Gallus gallus Uncharacterized protein (LANCL1)

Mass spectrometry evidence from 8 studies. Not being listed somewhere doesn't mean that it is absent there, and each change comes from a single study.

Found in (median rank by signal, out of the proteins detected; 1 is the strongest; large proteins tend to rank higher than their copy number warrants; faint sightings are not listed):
  brain	rank 820 of 6300 (1 study)
  breast muscle	rank 440 of 1300 (1 study)
  chondrogenic micromass culture	rank 1200 of 5900 (1 study)
  liver	rank 1700 of 5300 (1 study)
  midbrain	rank 1900 of 5800 (1 study)
  DT40 cells	rank 2100 of 5100 (2 studies, 1700 to 2500)
  bursa of Fabricius (Gallus gallus with Reticuloendotheliosis virus)	rank 3700 of 5600 (1 study)